**NADH dehydrogenase (ubiquinone) 1, subcomplex unknown, 1, 6kDa (NDUFC1), Equus caballus**

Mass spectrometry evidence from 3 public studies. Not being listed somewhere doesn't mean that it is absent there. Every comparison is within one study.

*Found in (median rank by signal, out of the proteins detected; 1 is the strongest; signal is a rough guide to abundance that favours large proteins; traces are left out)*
* left ventricle: no. 480 of 3600 (2 studies, 280 to 690)
* left atrium: no. 590 of 3100 (3 studies, 370 to 820)
* right atrium: no. 700 of 3900 (2 studies, 410 to 1000)
* right ventricle: no. 840 of 4600 (1 study)